DDB1 and CUL4 associated factor 8 (DCAF8) in Bos taurus [F1N3H0]

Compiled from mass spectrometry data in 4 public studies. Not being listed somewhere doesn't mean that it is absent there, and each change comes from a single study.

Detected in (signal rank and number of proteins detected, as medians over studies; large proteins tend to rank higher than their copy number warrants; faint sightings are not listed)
- submandibular gland	#1600 of 3100 (1 study)
- granulosa cells	#2200 of 4100 (1 study)
- myoblasts	#2600 of 4800 (1 study)
- kidney	#3600 of 5200 (1 study)